# Protein phosphatase methylesterase 1 (PPME1), Equus caballus

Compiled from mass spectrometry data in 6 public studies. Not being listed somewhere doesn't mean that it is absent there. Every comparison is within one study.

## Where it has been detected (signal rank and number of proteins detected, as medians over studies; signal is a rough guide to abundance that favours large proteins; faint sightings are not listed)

myofibroblasts	rank 1300 of 3200 (1 study)
right atrium	rank 1500 of 3900 (2 studies, 980 to 2000)
left ventricle	rank 1500 of 3600 (2 studies, 950 to 2000)
left atrium	rank 1500 of 3100 (3 studies, 1000 to 1900)
common digital extensor tendon	rank 1800 of 3800 (1 study)
right ventricle	rank 2000 of 4600 (1 study)
superficial digital flexor tendon	rank 2100 of 4600 (1 study)
deep digital flexor tendon	rank 1900 of 3900 (1 study)
articular cartilage	rank 2000 of 3000 (1 study)